# Os09g0543100 (Phospholipase D) in Oryza sativa

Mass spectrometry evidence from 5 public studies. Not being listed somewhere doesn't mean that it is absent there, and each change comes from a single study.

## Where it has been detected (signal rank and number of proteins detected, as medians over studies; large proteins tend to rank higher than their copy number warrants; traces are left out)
shoot (Oryza sativa with Rhizoctonia solani) [no. 2300 of 4300 (1 study)]
leaf [no. 3100 of 7500 (3 studies, 3000 to 4700)]
shoot [no. 2400 of 4300 (1 study)]

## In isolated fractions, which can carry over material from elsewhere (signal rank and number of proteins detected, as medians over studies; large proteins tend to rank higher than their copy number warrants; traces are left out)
shoot, extracellular vesicles [no. 870 of 3900 (1 study)]
shoot, extracellular vesicles (Oryza sativa with Rhizoctonia solani) [no. 890 of 3300 (1 study)]

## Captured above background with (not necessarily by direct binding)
pull-down from GPX1-overexpressing line vs wild type, in pull-downs from native extracts of 2-week-old rice seedlings: 3× (n=3)

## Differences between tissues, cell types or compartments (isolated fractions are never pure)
seed vs leaf, in Oryza sativa: 3.3× lower (n=3)